## ALDCHL, Fructose-bisphosphate aldolase 1, chloroplastic, Chlamydomonas reinhardtii

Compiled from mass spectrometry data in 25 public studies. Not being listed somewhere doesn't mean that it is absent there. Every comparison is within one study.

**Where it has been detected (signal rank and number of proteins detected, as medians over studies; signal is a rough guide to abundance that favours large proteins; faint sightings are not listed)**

• cultured cells	no. 16 of 2600 (19 studies, middle half 8 to 22)

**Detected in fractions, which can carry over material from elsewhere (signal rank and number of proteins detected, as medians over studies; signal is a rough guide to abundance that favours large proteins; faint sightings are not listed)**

• cultured cells, thylakoids	no. 35 of 2200 (1 study)
• cultured cells, membranes	no. 71 of 1800 (1 study)
• chloroplasts, low-density membrane	no. 27 of 210 (1 study)
• thylakoids, BN-PAGE gel region	no. 98 of 820 (1 study)
• cultured cells, culture medium	no. 110 of 690 (1 study)
• cultured cells, thylakoid membranes	no. 200 of 1300 (1 study)
• cilia	no. 250 of 1100 (1 study)

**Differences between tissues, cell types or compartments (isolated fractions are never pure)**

• chloroplast membrane fractions from Chlamydomonas reinhardtii cells; low-density membrane vs thylakoid membrane: 94× higher (n=2)